== Magnesium-protoporphyrin IX monomethyl ester [oxidative] cyclase (ZIP1), Oryza sativa ==

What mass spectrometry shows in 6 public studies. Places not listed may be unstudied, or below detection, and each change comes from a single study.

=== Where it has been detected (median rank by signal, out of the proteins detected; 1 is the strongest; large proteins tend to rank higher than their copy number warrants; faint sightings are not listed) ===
* leaf [rank 260 of 6200 (3 studies, 130 to 960)]
* seedling [rank 220 of 4200 (1 study)]
* shoot [rank 340 of 4300 (1 study)]
* shoot (Oryza sativa with Rhizoctonia solani) [rank 370 of 4300 (1 study)]

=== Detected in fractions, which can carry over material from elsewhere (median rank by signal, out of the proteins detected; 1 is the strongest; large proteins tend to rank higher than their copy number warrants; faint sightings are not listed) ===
* shoot, extracellular vesicles (Oryza sativa with Rhizoctonia solani) [rank 200 of 3300 (1 study)]
* shoot, extracellular vesicles [rank 330 of 3900 (1 study)]
* chloroplasts, membranes [rank 120 of 440 (1 study)]